RNA helicase (Hlc), Drosophila melanogaster

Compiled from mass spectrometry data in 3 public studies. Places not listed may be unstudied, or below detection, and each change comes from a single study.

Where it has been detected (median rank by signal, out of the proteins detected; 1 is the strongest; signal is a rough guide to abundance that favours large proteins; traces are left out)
- S2R+ cells	no. 2800 of 4200 (1 study)

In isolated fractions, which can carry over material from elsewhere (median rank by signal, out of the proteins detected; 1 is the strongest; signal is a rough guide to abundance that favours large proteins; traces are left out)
- embryo, nuclear matrix	no. 200 of 1300 (1 study)

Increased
- P. entomophila infection (16 h) vs uninfected, in dissected guts of adult male Drosophila melanogaster: 1.6x (n=5)
- P. entomophila infection (16 h) vs uninfected, in dissected guts of adult female Drosophila melanogaster: 2x (n=5)